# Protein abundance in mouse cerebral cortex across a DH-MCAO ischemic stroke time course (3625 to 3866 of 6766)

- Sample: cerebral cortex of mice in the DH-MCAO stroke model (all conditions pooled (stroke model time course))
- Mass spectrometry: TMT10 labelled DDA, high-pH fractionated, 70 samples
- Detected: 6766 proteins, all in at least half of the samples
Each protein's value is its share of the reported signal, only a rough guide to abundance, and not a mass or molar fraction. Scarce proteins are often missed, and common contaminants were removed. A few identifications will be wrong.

gene name,accession,protein name,amount (ppm),seen in
Lias,Q99M04,"Lipoyl synthase, mitochondrial",27,70/70
Gpc4,P51655,Glypican-4,27,70/70
Homer2,Q9QWW1,Homer protein homolog 2,27,70/70
Ociad2,Q9D8W7,OCIA domain-containing protein 2,27,70/70
Ybx1,P62960,Y-box-binding protein 1,27,70/70
Ptpra,P18052,Receptor-type tyrosine-protein phosphatase alpha,27,70/70
Pnisr,A2AJT4,Arginine/serine-rich protein PNISR,27,70/70
Mrpl2,Q9D773,Large ribosomal subunit protein uL2m,27,70/70
Dennd5b,A2RSQ0,DENN domain-containing protein 5B,27,70/70
Tbl1xr1,Q8BHJ5,F-box-like/WD repeat-containing protein TBL1XR1,27,70/70
Fxyd6,Q9D164,FXYD domain-containing ion transport regulator 6,27,70/70
Crabp1,P62965,Cellular retinoic acid-binding protein 1,27,60/70
Kdm1a,Q6ZQ88,Lysine-specific histone demethylase 1A,27,70/70
Rpa1,Q8VEE4,Replication protein A 70 kDa DNA-binding subunit,27,70/70
Map3k4,O08648,Mitogen-activated protein kinase kinase kinase 4,27,70/70
Abcb7,Q61102,"Iron-sulfur clusters transporter ABCB7, mitochondrial",27,70/70
Tnrc6b,Q8BKI2,Trinucleotide repeat-containing gene 6B protein,27,70/70
Hmgcs2,P54869,"Hydroxymethylglutaryl-CoA synthase, mitochondrial",27,70/70
Igf2r,Q07113,Cation-independent mannose-6-phosphate receptor,27,70/70
Mipep,A6H611,Mitochondrial intermediate peptidase,27,70/70
Trmt1,Q3TX08,tRNA (guanine(26)-N(2))-dimethyltransferase,27,70/70
Dnajc24,Q91ZF0,DnaJ homolog subfamily C member 24,27,70/70
Kcnq5,Q9JK45,Potassium voltage-gated channel subfamily KQT member 5,27,70/70
Ciao3,Q7TMW6,Cytosolic iron-sulfur assembly component 3,27,70/70
Ctbp2,P56546,C-terminal-binding protein 2,27,70/70
Akap9,Q70FJ1,A-kinase anchor protein 9,27,70/70
P06330,P06330,Ig heavy chain V region AC38 205.12,27,70/70
Ttc3,O88196,E3 ubiquitin-protein ligase TTC3,27,70/70
Ube2g1,P62254,Ubiquitin-conjugating enzyme E2 G1,27,70/70
Rimoc1,Q8BR90,RAB7A-interacting MON1-CCZ1 complex subunit 1,27,70/70
Dcaf11,Q91VU6,DDB1- and CUL4-associated factor 11,27,70/70
Mrpl27,Q99N92,Large ribosomal subunit protein bL27m,27,70/70
Smpd3,Q9JJY3,Sphingomyelin phosphodiesterase 3,27,70/70
Faf2,Q3TDN2,FAS-associated factor 2,27,70/70
Ctr9,Q62018,RNA polymerase-associated protein CTR9 homolog,27,70/70
Rasgrf1,P27671,Ras-specific guanine nucleotide-releasing factor 1,27,70/70
Hist2h2aa1/H2ac20,Q6GSS7,Histone H2A type 2-A,27,70/70
Znrd2,P56873,Protein ZNRD2,27,70/70
Scamp3,O35609,Secretory carrier-associated membrane protein 3,27,70/70
Aqr,Q8CFQ3,RNA helicase aquarius,27,70/70
Mrpl49,Q9CQ40,Large ribosomal subunit protein mL49,27,70/70
Cbln2,Q8BGU2,Cerebellin-2,27,70/70
H2bu2/H2bc26/H2bc21,Q9D2U9,H2B.U histone 2,27,70/70
Sec24a,Q3U2P1,Protein transport protein Sec24A,27,70/70
Rab3ip,Q68EF0,Rab-3A-interacting protein,26,70/70
Ubr7,Q8BU04,Putative E3 ubiquitin-protein ligase UBR7,26,70/70
Syt11,Q9R0N3,Synaptotagmin-11,26,70/70
Mt-Cyb,P00158,Cytochrome b,26,70/70
Tacc2,Q9JJG0,Transforming acidic coiled-coil-containing protein 2,26,70/70
Tusc3,Q8BTV1,Dolichyl-diphosphooligosaccharide--protein glycosyltransferase subunit TUSC3,26,70/70
Apbb1,Q9QXJ1,Amyloid beta precursor protein binding family B member 1,26,70/70
Mbd3,Q9Z2D8,Methyl-CpG-binding domain protein 3,26,70/70
Tnpo1,Q8BFY9,Transportin-1,26,70/70
Mb,P04247,Myoglobin,26,70/70
Sco1,Q5SUC9,"Protein SCO1 homolog, mitochondrial",26,70/70
Ap4e1,Q80V94,AP-4 complex subunit epsilon-1,26,70/70
Akap8l,Q9R0L7,A-kinase anchor protein 8-like,26,70/70
Vti1a,O89116,Vesicle transport through interaction with t-SNAREs homolog 1A,26,70/70
Rps6ka3,P18654,Ribosomal protein S6 kinase alpha-3,26,70/70
Pgrmc2,Q80UU9,Membrane-associated progesterone receptor component 2,26,70/70
Pak5,Q8C015,Serine/threonine-protein kinase PAK 5,26,70/70
Tmem33,Q9CR67,Transmembrane protein 33,26,70/70
Zfyve19,Q9DAZ9,Abscission/NoCut checkpoint regulator,26,70/70
Pacsin3,Q99JB8,Protein kinase C and casein kinase II substrate protein 3,26,70/70
Custos,Q3UY34,Protein CUSTOS,26,70/70
Hectd3,Q3U487,E3 ubiquitin-protein ligase HECTD3,26,70/70
Ndufaf7,Q9CWG8,"Protein arginine methyltransferase NDUFAF7, mitochondrial",26,70/70
Ttc9c,Q810A3,Tetratricopeptide repeat protein 9C,26,70/70
Acsl4,Q9QUJ7,Long-chain-fatty-acid--CoA ligase 4,26,70/70
Commd5,Q8R395,COMM domain-containing protein 5,26,70/70
Trmt112,Q9DCG9,Multifunctional methyltransferase subunit TRM112-like protein,26,70/70
Smcr8,Q3UMB5,Guanine nucleotide exchange protein SMCR8,26,70/70
Gpld1,O70362,Phosphatidylinositol-glycan-specific phospholipase D,26,70/70
Clic6,Q8BHB9,Chloride intracellular channel protein 6,26,60/70
Dnajb2,Q9QYI5,DnaJ homolog subfamily B member 2,26,70/70
Hsdl1,Q8BTX9,Inactive hydroxysteroid dehydrogenase-like protein 1,26,70/70
Phf6,Q9D4J7,PHD finger protein 6,26,70/70
Slc27a1,Q60714,Long-chain fatty acid transport protein 1,26,70/70
Ccn3,Q64299,CCN family member 3,26,70/70
Lzts3,A2AHG0,Leucine zipper putative tumor suppressor 3,26,70/70
Vps39,Q8R5L3,Vam6/Vps39-like protein,26,70/70
Coq3,Q8BMS4,"Ubiquinone biosynthesis O-methyltransferase, mitochondrial",26,70/70
Rundc3a,O08576,RUN domain-containing protein 3A,26,70/70
Atp6ap2,Q9CYN9,Renin receptor,26,70/70
Ubash3b,Q8BGG7,Ubiquitin-associated and SH3 domain-containing protein B,26,70/70
Ube2a,Q9Z255,Ubiquitin-conjugating enzyme E2 A,26,70/70
Nek7,Q9ES74,Serine/threonine-protein kinase Nek7,26,70/70
Thoc3,Q8VE80,THO complex subunit 3,26,70/70
Commd6,Q3V4B5,COMM domain-containing protein 6,26,70/70
Apba2,P98084,Amyloid-beta A4 precursor protein-binding family A member 2,26,70/70
Kcnq2,Q9Z351,Potassium voltage-gated channel subfamily KQT member 2,26,70/70
Mogs,Q80UM7,Mannosyl-oligosaccharide glucosidase,26,70/70
Pym1,Q8CHP5,Partner of Y14 and mago,26,70/70
Srp19,Q9D7A6,Signal recognition particle 19 kDa protein,26,70/70
Castor2,Q8CAB8,Cytosolic arginine sensor for mTORC1 subunit 2,25,70/70
Sec61a1,P61620,Protein transport protein Sec61 subunit alpha isoform 1,25,70/70
Stum,Q0VBF8,Protein stum homolog,25,70/70
Robo2,Q7TPD3,Roundabout homolog 2,25,70/70
Trmt5,Q9D0C4,tRNA (guanine(37)-N(1))-methyltransferase,25,70/70
Slc44a1,Q6X893,Choline transporter-like protein 1,25,70/70
Gadd45gip1,Q9CR59,Large ribosomal subunit protein mL64,25,70/70
Washc3,Q9CR27,WASH complex subunit 3,25,70/70
Smarca4,Q3TKT4,SWI/SNF-related matrix-associated actin-dependent regulator of chromatin subfamily A member 4,25,70/70
Ift22,Q9DAI2,Intraflagellar transport protein 22 homolog,25,70/70
Dhx36,Q8VHK9,ATP-dependent DNA/RNA helicase DHX36,25,70/70
Mrpl30,Q9D7N6,Large ribosomal subunit protein uL30m,25,70/70
Vps37c,Q8R105,Vacuolar protein sorting-associated protein 37C,25,70/70
Dmac2l,Q9CRA7,"ATP synthase subunit s, mitochondrial",25,70/70
Sap30bp,Q02614,SAP30-binding protein,25,70/70
Pptc7,Q6NVE9,Protein phosphatase PTC7 homolog,25,70/70
Dhx29,Q6PGC1,ATP-dependent RNA helicase DHX29,25,70/70
Scaf1,Q5U4C3,"Splicing factor, arginine/serine-rich 19",25,70/70
Znfx1,Q8R151,NFX1-type zinc finger-containing protein 1,25,70/70
Cdc73,Q8JZM7,Parafibromin,25,70/70
Mlycd,Q99J39,"Malonyl-CoA decarboxylase, mitochondrial",25,70/70
Ttc5,Q99LG4,Tetratricopeptide repeat protein 5,25,70/70
Lrp1b,Q9JI18,Low-density lipoprotein receptor-related protein 1B,25,70/70
Lamtor5,Q9D1L9,Ragulator complex protein LAMTOR5,25,70/70
Ctc1,Q5SUQ9,CST complex subunit CTC1,25,70/70
Washc1,Q8VDD8,WASH complex subunit 1,25,70/70
Syt3,O35681,Synaptotagmin-3,25,70/70
Usp24,B1AY13,Ubiquitin carboxyl-terminal hydrolase 24,25,70/70
Prickle2,Q80Y24,Prickle-like protein 2,25,70/70
Drap1,Q9D6N5,Dr1-associated corepressor,25,70/70
Dhps,Q3TXU5,Deoxyhypusine synthase,25,70/70
Gpr37l1,Q99JG2,G-protein coupled receptor 37-like 1,25,70/70
Ndufaf3,Q9JKL4,NADH dehydrogenase [ubiquinone] 1 alpha subcomplex assembly factor 3,25,70/70
Fkbp15,Q6P9Q6,FK506-binding protein 15,25,70/70
Lyn,P25911,Tyrosine-protein kinase Lyn,25,70/70
Nptx2,O70340,Neuronal pentraxin-2,25,70/70
Snf8,Q9CZ28,Vacuolar-sorting protein SNF8,25,70/70
Cic,Q924A2,Protein capicua homolog,25,70/70
Wdr11,Q8K1X1,WD repeat-containing protein 11,25,70/70
Apoc1,P34928,Apolipoprotein C-I,25,70/70
Poldip3,Q8BG81,Polymerase delta-interacting protein 3,25,70/70
Gnai3,Q9DC51,Guanine nucleotide-binding protein G(i) subunit alpha-3,25,70/70
Srek1,Q8BZX4,Splicing regulatory glutamine/lysine-rich protein 1,25,70/70
Cd2bp2,Q9CWK3,CD2 antigen cytoplasmic tail-binding protein 2,25,70/70
Tmem35a,Q9D328,Novel acetylcholine receptor chaperone,25,70/70
Dnajc2,P54103,DnaJ homolog subfamily C member 2,25,70/70
Abl2,Q4JIM5,Tyrosine-protein kinase ABL2,25,70/70
Stk11,Q9WTK7,Serine/threonine-protein kinase STK11,25,70/70
Rtn4r,Q99PI8,Reticulon-4 receptor,25,70/70
Otud4,B2RRE7,OTU domain-containing protein 4,25,70/70
Mrpl43,Q99N89,Large ribosomal subunit protein mL43,25,70/70
Mast1,Q9R1L5,Microtubule-associated serine/threonine-protein kinase 1,25,70/70
Galm,Q8K157,Galactose mutarotase,25,70/70
Unc119,Q9Z2R6,Protein unc-119 homolog A,25,70/70
Apcs,P12246,Serum amyloid P-component,25,70/70
Ric8a,Q3TIR3,Chaperone Ric-8A,25,70/70
Emb,P21995,Embigin,25,70/70
Abcd3,P55096,ATP-binding cassette sub-family D member 3,25,70/70
Srpk1,O70551,SRSF protein kinase 1,25,70/70
Enpp5,Q9EQG7,Ectonucleotide pyrophosphatase/phosphodiesterase family member 5,25,70/70
Ksr1,Q61097,Kinase suppressor of Ras 1,25,70/70
Iqgap2,Q3UQ44,Ras GTPase-activating-like protein IQGAP2,25,70/70
Mrpl13,Q9D1P0,Large ribosomal subunit protein uL13m,24,70/70
Cbln4,Q8BME9,Cerebellin-4,24,70/70
Tbc1d13,Q8R3D1,TBC1 domain family member 13,24,70/70
Zc3h6,Q8BYK8,Zinc finger CCCH domain-containing protein 6,24,70/70
Sypl1,O09117,Synaptophysin-like protein 1,24,70/70
Zmiz2,Q8CIE2,Zinc finger MIZ domain-containing protein 2,24,70/70
Capn5,O08688,Calpain-5,24,70/70
Lima1,Q9ERG0,LIM domain and actin-binding protein 1,24,70/70
Mapkapk2,P49138,MAP kinase-activated protein kinase 2,24,70/70
Borcs5,Q9D920,BLOC-1-related complex subunit 5,24,70/70
Lrrc4b,P0C192,Leucine-rich repeat-containing protein 4B,24,70/70
Extl2,Q9ES89,Exostosin-like 2,24,70/70
Polr2h,Q923G2,"DNA-directed RNA polymerases I, II, and III subunit RPABC3",24,70/70
H2az2/H2az1,Q3THW5,Histone H2A.V,24,70/70
Ap3m1,Q9JKC8,AP-3 complex subunit mu-1,24,70/70
Thg1l,Q9CY52,Probable tRNA(His) guanylyltransferase,24,60/70
Rrm2b,Q6PEE3,Ribonucleoside-diphosphate reductase subunit M2 B,24,70/70
Mtif2,Q91YJ5,"Translation initiation factor IF-2, mitochondrial",24,70/70
Gpx3,P46412,Glutathione peroxidase 3,24,70/70
Epb41,P48193,Protein 4.1,24,70/70
Sfr1,Q8BP27,Swi5-dependent recombination DNA repair protein 1 homolog,24,70/70
Pja2,Q80U04,E3 ubiquitin-protein ligase Praja-2,24,70/70
Psmb10,O35955,Proteasome subunit beta type-10,24,70/70
Nup155,Q99P88,Nuclear pore complex protein Nup155,24,70/70
Actl6a,Q9Z2N8,Actin-like protein 6A,24,70/70
Erlec1,Q8VEH8,Endoplasmic reticulum lectin 1,24,70/70
Slc1a4,O35874,Neutral amino acid transporter A,24,70/70
Atf2,P16951,Cyclic AMP-dependent transcription factor ATF-2,24,70/70
Il1rap,Q61730,Interleukin-1 receptor accessory protein,24,70/70
Hax1,O35387,HCLS1-associated protein X-1,24,70/70
Sdsl,Q8R238,Serine dehydratase-like,24,70/70
Pars2,Q8CFI5,"Probable proline--tRNA ligase, mitochondrial",24,70/70
Ngly1,Q9JI78,Peptide-N(4)-(N-acetyl-beta-glucosaminyl)asparagine amidase,24,70/70
Polr2d,Q9D7M8,DNA-directed RNA polymerase II subunit RPB4,24,70/70
Dnajc9,Q91WN1,DnaJ homolog subfamily C member 9,24,70/70
Timp2,P25785,Metalloproteinase inhibitor 2,24,70/70
Mcat,Q8R3F5,"Malonyl-CoA-acyl carrier protein transacylase, mitochondrial",24,70/70
Pacs2,Q3V3Q7,Phosphofurin acidic cluster sorting protein 2,24,70/70
Fam162a,Q9D6U8,Protein FAM162A,24,70/70
Tsc22d3,Q9Z2S7,TSC22 domain family protein 3,24,70/70
Kcna2,P63141,Potassium voltage-gated channel subfamily A member 2,24,70/70
Grsf1,Q8C5Q4,G-rich sequence factor 1,24,70/70
Rwdd4,Q9CPR1,RWD domain-containing protein 4,24,70/70
Cstf1,Q99LC2,Cleavage stimulation factor subunit 1,24,70/70
Tcf25,Q8R3L2,Ribosome quality control complex subunit TCF25,24,70/70
Fam91a1,Q3UVG3,Protein FAM91A1,23,70/70
Itgb5,O70309,Integrin beta-5,23,70/70
Mrpl47,Q8K2Y7,Large ribosomal subunit protein uL29m,23,70/70
Ugdh,O70475,UDP-glucose 6-dehydrogenase,23,70/70
Spryd7,Q3TFQ1,SPRY domain-containing protein 7,23,70/70
Ccdc43,Q9CR29,Coiled-coil domain-containing protein 43,23,70/70
Elmod1,Q3V1U8,ELMO domain-containing protein 1,23,70/70
Mob2,Q8VI63,MOB kinase activator 2,23,70/70
Dab2,P98078,Disabled homolog 2,23,70/70
Paip2,Q9D6V8,Polyadenylate-binding protein-interacting protein 2,23,70/70
Ppp4c,P97470,Serine/threonine-protein phosphatase 4 catalytic subunit,23,70/70
Creb1/Crem,Q01147,Cyclic AMP-responsive element-binding protein 1,23,70/70
Cc2d1b,Q8BRN9,Coiled-coil and C2 domain-containing protein 1B,23,70/70
Mindy1,Q76LS9,Ubiquitin carboxyl-terminal hydrolase MINDY-1,23,70/70
Ube2d1,P61080,Ubiquitin-conjugating enzyme E2 D1,23,70/70
Cstf3,Q99LI7,Cleavage stimulation factor subunit 3,23,70/70
Rab24,P35290,Ras-related protein Rab-24,23,70/70
Jmy,Q9QXM1,Junction-mediating and -regulatory protein,23,70/70
Synj2bp,Q9D6K5,Synaptojanin-2-binding protein,23,70/70
Map4k4,P97820,Mitogen-activated protein kinase kinase kinase kinase 4,23,70/70
Pls1,Q3V0K9,Plastin-1,23,70/70
Dusp23,Q6NT99,Dual specificity protein phosphatase 23,23,70/70
Cx3cl1,O35188,Fractalkine,23,70/70
Snrpd1,P62315,Small nuclear ribonucleoprotein Sm D1,23,70/70
Mtnd5,P03921,NADH-ubiquinone oxidoreductase chain 5,23,70/70
Smad3,Q8BUN5,Mothers against decapentaplegic homolog 3,23,70/70
Cntnap4,Q99P47,Contactin-associated protein-like 4,23,70/70
Magi3,Q9EQJ9,"Membrane-associated guanylate kinase, WW and PDZ domain-containing protein 3",23,70/70
Gabrb2,P63137,Gamma-aminobutyric acid receptor subunit beta-2,23,70/70
Ppp1r3g,Q9CW07,Protein phosphatase 1 regulatory subunit 3G,23,70/70
Trappc2,Q9CQP2,Trafficking protein particle complex subunit 2,23,70/70
Adar,Q99MU3,Double-stranded RNA-specific adenosine deaminase,23,70/70
Cacna1b,O55017,Voltage-dependent N-type calcium channel subunit alpha-1B,23,70/70
Kcnma1,Q08460,Calcium-activated potassium channel subunit alpha-1,23,70/70
Znf330,Q922H9,Zinc finger protein 330,23,70/70
Rab9a,Q9R0M6,Ras-related protein Rab-9A,23,70/70
Fam171b,Q14CH0,Protein FAM171B,23,70/70
Rnf126,Q91YL2,E3 ubiquitin-protein ligase RNF126,23,70/70
Itfg1,Q99KW9,T-cell immunomodulatory protein,23,70/70
H1-5,P43276,Histone H1.5,23,70/70
Cpsf2,O35218,Cleavage and polyadenylation specificity factor subunit 2,23,70/70